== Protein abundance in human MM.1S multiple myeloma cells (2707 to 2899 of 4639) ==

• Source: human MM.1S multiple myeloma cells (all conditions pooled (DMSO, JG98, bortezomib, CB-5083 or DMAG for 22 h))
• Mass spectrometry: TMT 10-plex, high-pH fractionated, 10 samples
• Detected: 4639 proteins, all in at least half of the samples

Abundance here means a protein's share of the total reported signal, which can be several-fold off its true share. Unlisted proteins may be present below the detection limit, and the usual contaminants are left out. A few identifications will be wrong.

• ARHGEF12, Rho guanine nucleotide exchange factor 12 [Q9NZN5] | 53 ppm
• NUP58, Nucleoporin p58/p45 [Q9BVL2] | 53 ppm
• SENP1, Sentrin-specific protease 1 [Q9P0U3] | 53 ppm
• NOP9, Nucleolar protein 9 [Q86U38] | 53 ppm
• IRF2, Interferon regulatory factor 2 [P14316] | 53 ppm
• LLPH, Protein LLP homolog [Q9BRT6] | 53 ppm
• SSNA1, Microtubule nucleation factor SSNA1 [O43805] | 53 ppm
• CCNY, Cyclin-Y [Q8ND76] | 53 ppm
• C1orf50, Uncharacterized protein C1orf50 [Q9BV19] | 53 ppm
• STK17B, Serine/threonine-protein kinase 17B [O94768] | 53 ppm
• TRAM1, Translocating chain-associated membrane protein 1 [Q15629] | 53 ppm
• GEMIN4, Gem-associated protein 4 [P57678] | 53 ppm
• RABGAP1L, Rab GTPase-activating protein 1-like [Q5R372] | 53 ppm
• BMI1/PCGF2, Polycomb complex protein BMI-1 [P35226] | 53 ppm
• PHKA1, Phosphorylase b kinase regulatory subunit alpha, skeletal muscle isoform [P46020] | 53 ppm
• CDYL, Chromodomain Y-like protein [Q9Y232] | 53 ppm
• DHX16, Pre-mRNA-splicing factor ATP-dependent RNA helicase DHX16 [O60231] | 53 ppm
• ECE1, Endothelin-converting enzyme 1 [P42892] | 53 ppm
• NOPCHAP1, NOP protein chaperone 1 [Q8N5I9] | 53 ppm
• ARHGEF6, Rho guanine nucleotide exchange factor 6 [Q15052] | 52 ppm
• CCDC9, Coiled-coil domain-containing protein 9 [Q9Y3X0] | 52 ppm
• WASHC4, WASH complex subunit 4 [Q2M389] | 52 ppm
• ZZEF1, Zinc finger ZZ-type and EF-hand domain-containing protein 1 [O43149] | 52 ppm
• DDX52, Probable ATP-dependent RNA helicase DDX52 [Q9Y2R4] | 52 ppm
• CHTF18, Chromosome transmission fidelity protein 18 homolog [Q8WVB6] | 52 ppm
• TRAF2, TNF receptor-associated factor 2 [Q12933] | 52 ppm
• MEF2D, Myocyte-specific enhancer factor 2D [Q14814] | 52 ppm
• AURKAIP1, Small ribosomal subunit protein mS38 [Q9NWT8] | 52 ppm
• RB1CC1, RB1-inducible coiled-coil protein 1 [Q8TDY2] | 52 ppm
• GTPBP1, GTP-binding protein 1 [O00178] | 52 ppm
• BABAM2, BRISC and BRCA1-A complex member 2 [Q9NXR7] | 52 ppm
• EPHX2, Bifunctional epoxide hydrolase 2 [P34913] | 52 ppm
• COQ9, Ubiquinone biosynthesis protein COQ9, mitochondrial [O75208] | 52 ppm
• IRGQ, Immunity-related GTPase family Q protein [Q8WZA9] | 52 ppm
• GPR89B/GPR89A, Golgi pH regulator B [P0CG08] | 52 ppm
• RNF114, E3 ubiquitin-protein ligase RNF114 [Q9Y508] | 52 ppm
• MFAP1, Microfibrillar-associated protein 1 [P55081] | 52 ppm
• HSPBP1, Hsp70-binding protein 1 [Q9NZL4] | 51 ppm
• PRKRA, Interferon-inducible double-stranded RNA-dependent protein kinase activator A [O75569] | 51 ppm
• CETN2, Centrin-2 [P41208] | 51 ppm
• FIS1, Mitochondrial fission 1 protein [Q9Y3D6] | 51 ppm
• CYTIP, Cytohesin-interacting protein [O60759] | 51 ppm
• ZMYM3, Zinc finger MYM-type protein 3 [Q14202] | 51 ppm
• TRA2A, Transformer-2 protein homolog alpha [Q13595] | 51 ppm
• EPSTI1, Epithelial-stromal interaction protein 1 [Q96J88] | 51 ppm
• SYMPK, Symplekin [Q92797] | 51 ppm
• DCAF13, DDB1- and CUL4-associated factor 13 [Q9NV06] | 51 ppm
• NELFB, Negative elongation factor B [Q8WX92] | 51 ppm
• ALG9, Alpha-1,2-mannosyltransferase ALG9 [Q9H6U8] | 51 ppm
• LYRM2, LYR motif-containing protein 2 [Q9NU23] | 51 ppm
• OARD1, ADP-ribose glycohydrolase OARD1 [Q9Y530] | 51 ppm
• PDK3, [Pyruvate dehydrogenase (acetyl-transferring)] kinase isozyme 3, mitochondrial [Q15120] | 51 ppm
• YTHDC1, YTH domain-containing protein 1 [Q96MU7] | 51 ppm
• GMDS, GDP-mannose 4,6 dehydratase [O60547] | 51 ppm
• LMBRD2, G-protein coupled receptor-associated protein LMBRD2 [Q68DH5] | 51 ppm
• SETD1A, Histone-lysine N-methyltransferase SETD1A [O15047] | 51 ppm
• EFHD2, EF-hand domain-containing protein D2 [Q96C19] | 51 ppm
• SRPK1, SRSF protein kinase 1 [Q96SB4] | 51 ppm
• SLC25A1, Tricarboxylate transport protein, mitochondrial [P53007] | 51 ppm
• TMF1, TATA element modulatory factor [P82094] | 51 ppm
• DCP1A, mRNA-decapping enzyme 1A [Q9NPI6] | 51 ppm
• RTN4, Reticulon-4 [Q9NQC3] | 51 ppm
• GTF3C2, General transcription factor 3C polypeptide 2 [Q8WUA4] | 51 ppm
• UFD1, Ubiquitin recognition factor in ER-associated degradation protein 1 [Q92890] | 51 ppm
• GTF2A1, Transcription initiation factor IIA subunit 1 [P52655] | 51 ppm
• PHF3, PHD finger protein 3 [Q92576] | 50 ppm
• CWC25, Pre-mRNA-splicing factor CWC25 homolog [Q9NXE8] | 50 ppm
• SPR, Sepiapterin reductase [P35270] | 50 ppm
• RHOC, Rho-related GTP-binding protein RhoC [P08134] | 50 ppm
• ZFAND5, AN1-type zinc finger protein 5 [O76080] | 50 ppm
• IMPACT, Protein IMPACT [Q9P2X3] | 50 ppm
• UQCRH/UQCRHL, Cytochrome b-c1 complex subunit 6, mitochondrial [P07919] | 50 ppm
• MRPL30, Large ribosomal subunit protein uL30m [Q8TCC3] | 50 ppm
• NEDD8, Ubiquitin-like protein NEDD8 [Q15843] | 50 ppm
• CTDP1, RNA polymerase II subunit A C-terminal domain phosphatase [Q9Y5B0] | 50 ppm
• MRPS12, Small ribosomal subunit protein uS12m [O15235] | 50 ppm
• SRCAP, Helicase SRCAP [Q6ZRS2] | 50 ppm
• WDR11, WD repeat-containing protein 11 [Q9BZH6] | 50 ppm
• CCDC137, Coiled-coil domain-containing protein 137 [Q6PK04] | 50 ppm
• SMAD2, Mothers against decapentaplegic homolog 2 [Q15796] | 50 ppm
• DYNLL2, Dynein light chain 2, cytoplasmic [Q96FJ2] | 50 ppm
• CHDH, Choline dehydrogenase, mitochondrial [Q8NE62] | 50 ppm
• RCOR3, REST corepressor 3 [Q9P2K3] | 50 ppm
• GOPC, Golgi-associated PDZ and coiled-coil motif-containing protein [Q9HD26] | 50 ppm
• VPS52, Vacuolar protein sorting-associated protein 52 homolog [Q8N1B4] | 50 ppm
• PTPA, Serine/threonine-protein phosphatase 2A activator [Q15257] | 50 ppm
• TRRAP, Transformation/transcription domain-associated protein [Q9Y4A5] | 50 ppm
• THNSL1, Threonine synthase-like 1 [Q8IYQ7] | 49 ppm
• BCL10, B-cell lymphoma/leukemia 10 [O95999] | 49 ppm
• DGLUCY, D-glutamate cyclase, mitochondrial [Q7Z3D6] | 49 ppm
• LAMP2, Lysosome-associated membrane glycoprotein 2 [P13473] | 49 ppm
• NUF2, Kinetochore protein Nuf2 [Q9BZD4] | 49 ppm
• TMEM165, Putative divalent cation/proton antiporter TMEM165 [Q9HC07] | 49 ppm
• ALG2, Alpha-1,3/1,6-mannosyltransferase ALG2 [Q9H553] | 49 ppm
• JPT1, Jupiter microtubule associated homolog 1 [Q9UK76] | 49 ppm
• SLFN11, Schlafen family member 11 [Q7Z7L1] | 49 ppm
• ACAD8, Isobutyryl-CoA dehydrogenase, mitochondrial [Q9UKU7] | 49 ppm
• PPP1CC, Serine/threonine-protein phosphatase PP1-gamma catalytic subunit [P36873] | 49 ppm
• RASA2, Ras GTPase-activating protein 2 [Q15283] | 49 ppm
• CZIB, CXXC motif containing zinc binding protein [Q9NWV4] | 49 ppm
• GLIPR2, Golgi-associated plant pathogenesis-related protein 1 [Q9H4G4] | 49 ppm
• POLE4, DNA polymerase epsilon subunit 4 [Q9NR33] | 49 ppm
• GGA3, ADP-ribosylation factor-binding protein GGA3 [Q9NZ52] | 49 ppm
• AGFG1, Arf-GAP domain and FG repeat-containing protein 1 [P52594] | 49 ppm
• BLOC1S1, Biogenesis of lysosome-related organelles complex 1 subunit 1 [P78537] | 49 ppm
• GCC1, GRIP and coiled-coil domain-containing protein 1 [Q96CN9] | 49 ppm
• TNFSF13B, Tumor necrosis factor ligand superfamily member 13B [Q9Y275] | 48 ppm
• WDFY1, WD repeat and FYVE domain-containing protein 1 [Q8IWB7] | 48 ppm
• EXOSC7, Exosome complex component RRP42 [Q15024] | 48 ppm
• DPY19L1, Protein C-mannosyl-transferase DPY19L1 [Q2PZI1] | 48 ppm
• FOXK1, Forkhead box protein K1 [P85037] | 48 ppm
• NDUFA12, NADH dehydrogenase [ubiquinone] 1 alpha subcomplex subunit 12 [Q9UI09] | 48 ppm
• FLYWCH2, FLYWCH family member 2 [Q96CP2] | 48 ppm
• PPP1R16B, Protein phosphatase 1 regulatory inhibitor subunit 16B [Q96T49] | 48 ppm
• ELP3, Elongator complex protein 3 [Q9H9T3] | 48 ppm
• CCL3/CCL3L1, C-C motif chemokine 3 [P10147] | 48 ppm
• DUS2, tRNA-dihydrouridine(20) synthase [NAD(P)+]-like [Q9NX74] | 48 ppm
• GCC2, GRIP and coiled-coil domain-containing protein 2 [Q8IWJ2] | 48 ppm
• MFN2, Mitofusin-2 [O95140] | 48 ppm
• UBA52, Ubiquitin-ribosomal protein eL40 fusion protein [P62987] | 48 ppm
• FUCA1, Tissue alpha-L-fucosidase [P04066] | 48 ppm
• MARK3, MAP/microtubule affinity-regulating kinase 3 [P27448] | 48 ppm
• ARF4, ADP-ribosylation factor 4 [P18085] | 48 ppm
• VPS50, Syndetin [Q96JG6] | 48 ppm
• TRAPPC2L, Trafficking protein particle complex subunit 2-like protein [Q9UL33] | 48 ppm
• RPTOR, Regulatory-associated protein of mTOR [Q8N122] | 48 ppm
• CBL, E3 ubiquitin-protein ligase CBL [P22681] | 48 ppm
• EPS8L2, Epidermal growth factor receptor kinase substrate 8-like protein 2 [Q9H6S3] | 47 ppm
• FOXRED1, FAD-dependent oxidoreductase domain-containing protein 1 [Q96CU9] | 47 ppm
• ERBIN, Erbin [Q96RT1] | 47 ppm
• STK38L, Serine/threonine-protein kinase 38-like [Q9Y2H1] | 47 ppm
• MICU2, Calcium uptake protein 2, mitochondrial [Q8IYU8] | 47 ppm
• CLPTM1, Putative lipid scramblase CLPTM1 [O96005] | 47 ppm
• ZPR1, Zinc finger protein ZPR1 [O75312] | 47 ppm
• THUMPD3, tRNA (guanine(6)-N(2))-methyltransferase THUMP3 [Q9BV44] | 47 ppm
• APP, Amyloid-beta precursor protein [P05067] | 47 ppm
• LCMT1, Leucine carboxyl methyltransferase 1 [Q9UIC8] | 47 ppm
• SMPD4, Sphingomyelin phosphodiesterase 4 [Q9NXE4] | 47 ppm
• FAM76B, Protein FAM76B [Q5HYJ3] | 47 ppm
• CCDC97, Coiled-coil domain-containing protein 97 [Q96F63] | 47 ppm
• TSSC4, U5 small nuclear ribonucleoprotein TSSC4 [Q9Y5U2] | 47 ppm
• MALT1, Mucosa-associated lymphoid tissue lymphoma translocation protein 1 [Q9UDY8] | 47 ppm
• ADPRS, ADP-ribosylhydrolase ARH3 [Q9NX46] | 47 ppm
• ELF1, ETS-related transcription factor Elf-1 [P32519] | 47 ppm
• AGA, N(4)-(beta-N-acetylglucosaminyl)-L-asparaginase [P20933] | 47 ppm
• CISD3, CDGSH iron-sulfur domain-containing protein 3, mitochondrial [P0C7P0] | 47 ppm
• MBD2, Methyl-CpG-binding domain protein 2 [Q9UBB5] | 47 ppm
• TMEM230, Transmembrane protein 230 [Q96A57] | 47 ppm
• S100A10, Protein S100-A10 [P60903] | 47 ppm
• AACS, Acetoacetyl-CoA synthetase [Q86V21] | 47 ppm
• NUGGC, Nuclear GTPase SLIP-GC [Q68CJ6] | 47 ppm
• PODXL, Podocalyxin [O00592] | 46 ppm
• ATP6V0A1, V-type proton ATPase 116 kDa subunit a 1 [Q93050] | 46 ppm
• C5orf22, UPF0489 protein C5orf22 [Q49AR2] | 46 ppm
• POGLUT2, Protein O-glucosyltransferase 2 [Q6UW63] | 46 ppm
• MTHFD2L, Bifunctional methylenetetrahydrofolate dehydrogenase/cyclohydrolase 2, mitochondrial [Q9H903] | 46 ppm
• ECSIT, Evolutionarily conserved signaling intermediate in Toll pathway, mitochondrial [Q9BQ95] | 46 ppm
• GLRX5, Glutaredoxin-related protein 5, mitochondrial [Q86SX6] | 46 ppm
• FCF1, rRNA-processing protein FCF1 homolog [Q9Y324] | 46 ppm
• HOOK1, Protein Hook homolog 1 [Q9UJC3] | 46 ppm
• C2CD5, C2 domain-containing protein 5 [Q86YS7] | 46 ppm
• RC3H1, Roquin-1 [Q5TC82] | 46 ppm
• ASAP1, Arf-GAP with SH3 domain, ANK repeat and PH domain-containing protein 1 [Q9ULH1] | 46 ppm
• ZNHIT6, Box C/D snoRNA protein 1 [Q9NWK9] | 46 ppm
• POLR2D, DNA-directed RNA polymerase II subunit RPB4 [O15514] | 46 ppm
• DIABLO, Diablo IAP-binding mitochondrial protein [Q9NR28] | 46 ppm
• ITGAL, Integrin alpha-L [P20701] | 46 ppm
• PANK2/PANK3, Pantothenate kinase 2, mitochondrial [Q9BZ23] | 46 ppm
• TBC1D10B, TBC1 domain family member 10B [Q4KMP7] | 46 ppm
• MYO9B, Unconventional myosin-IXb [Q13459] | 46 ppm
• TJAP1, Tight junction-associated protein 1 [Q5JTD0] | 46 ppm
• PSMB9, Proteasome subunit beta type-9 [P28065] | 46 ppm
• SLC35B2, Adenosine 3'-phospho 5'-phosphosulfate transporter 1 [Q8TB61] | 46 ppm
• MMS19, MMS19 nucleotide excision repair protein homolog [Q96T76] | 46 ppm
• MFN1, Mitofusin-1 [Q8IWA4] | 45 ppm
• RNF25, E3 ubiquitin-protein ligase RNF25 [Q96BH1] | 45 ppm
• CSNK1A1, Casein kinase I isoform alpha [P48729] | 45 ppm
• AAR2, Protein AAR2 homolog [Q9Y312] | 45 ppm
• NPTN, Neuroplastin [Q9Y639] | 45 ppm
• NDUFC2/NDUFC2-KCTD14, NADH dehydrogenase [ubiquinone] 1 subunit C2 [O95298] | 45 ppm
• TRIAP1, TP53-regulated inhibitor of apoptosis 1 [O43715] | 45 ppm
• RASA4/RASA4B, Ras GTPase-activating protein 4 [O43374] | 45 ppm
• AFG2A, ATPase family gene 2 protein homolog A [Q8NB90] | 45 ppm
• NEK9, Serine/threonine-protein kinase Nek9 [Q8TD19] | 45 ppm
• PAPOLA, Poly(A) polymerase alpha [P51003] | 45 ppm
• ASF1A, Histone chaperone ASF1A [Q9Y294] | 45 ppm
• CHLSN, Protein cholesin [Q9BRJ6] | 45 ppm
• CD53, Leukocyte surface antigen CD53 [P19397] | 45 ppm
• BORCS5, BLOC-1-related complex subunit 5 [Q969J3] | 45 ppm
• GLB1, Beta-galactosidase [P16278] | 45 ppm
• TAP2, Antigen peptide transporter 2 [Q03519] | 45 ppm
• ARIH2, E3 ubiquitin-protein ligase ARIH2 [O95376] | 45 ppm
• SEH1L, Nucleoporin SEH1 [Q96EE3] | 45 ppm